**Probable enoyl-CoA hydratase/isomerase (PA14_54640), Pseudomonas aeruginosa [A0A0H2Z6K8]**

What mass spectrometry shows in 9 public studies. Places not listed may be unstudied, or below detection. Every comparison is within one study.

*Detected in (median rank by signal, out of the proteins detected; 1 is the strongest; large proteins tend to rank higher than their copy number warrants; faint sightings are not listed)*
- pellicle biofilm	#86 of 1800 (1 study)
- cultured cells	#250 of 2500 (8 studies, middle half 190 to 390)

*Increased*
- 10 h vs 1 h of growth, in Pseudomonas aeruginosa PA14 liquid cultures: 1.5x (n=4)

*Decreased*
- transition to carbon starvation (immediately after switch) vs 48 h nitrogen starvation, in Pseudomonas aeruginosa UCBPP-PA14 cells in MOPS minimal medium: 1.7x (n=4)
- 24 h carbon starvation (after nitrogen starvation) vs 48 h nitrogen starvation, in Pseudomonas aeruginosa UCBPP-PA14 cells in MOPS minimal medium: 1.6x (n=4)
- nutrient-replete growth vs 48 h nitrogen starvation, in Pseudomonas aeruginosa UCBPP-PA14 cells in MOPS minimal medium: 4.5x (n=4)
- 3 h vs 1 h of growth, in Pseudomonas aeruginosa PA14 liquid cultures: 4.6x (n=4)